## Jakmip2 Janus kinase and microtubule-interacting protein 2 in Mus musculus [D3YXK0]

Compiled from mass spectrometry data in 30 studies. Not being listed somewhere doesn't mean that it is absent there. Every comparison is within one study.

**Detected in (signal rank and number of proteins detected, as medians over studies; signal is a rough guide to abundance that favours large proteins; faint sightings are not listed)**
- cultured hippocampal neurons; rank 1900 of 4400 (1 study)
- thalamus; rank 2800 of 8800 (1 study)
- primary neurons; rank 3000 of 9200 (1 study)
- cerebral cortex; rank 2900 of 7200 (3 studies, 2200 to 3600)
- femur; rank 2700 of 6200 (1 study)
- cortical neurons; rank 2800 of 6500 (4 studies, 990 to 4100)
- forearm bone; rank 2900 of 6400 (1 study)
- hippocampus; rank 3100 of 6900 (6 studies, 2800 to 4000)
- prefrontal cortex; rank 3000 of 6300 (2 studies, 2400 to 3500)
- striatum; rank 3400 of 7200 (2 studies, 2600 to 4100)
- brain; rank 3300 of 6000 (9 studies, middle half 2500 to 4000)
- hypothalamus; rank 3900 of 6600 (2 studies)
- hippocampal neurons; rank 5500 of 8000 (1 study)
- liver; rank 6600 of 11000 (1 study)
- kidney; rank 6900 of 11000 (1 study)

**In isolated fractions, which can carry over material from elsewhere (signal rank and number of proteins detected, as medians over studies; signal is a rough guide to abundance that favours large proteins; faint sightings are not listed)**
- cerebral cortex, synaptoneurosomes; rank 2400 of 8600 (1 study)

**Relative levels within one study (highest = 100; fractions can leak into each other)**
- brain 100, liver 43, kidney 37

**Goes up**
- E17 vs E15.5 — polysome fraction from neocortex of CD-1 mice — 2x (n=3)

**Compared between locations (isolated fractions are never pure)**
- cerebellum vs frontal cortex — Mus musculus — 1.5x lower (n=8)
- kidney vs brain — Mus musculus — 2.7x lower (n=2)
- liver vs brain — Mus musculus — 2.3x lower (n=2)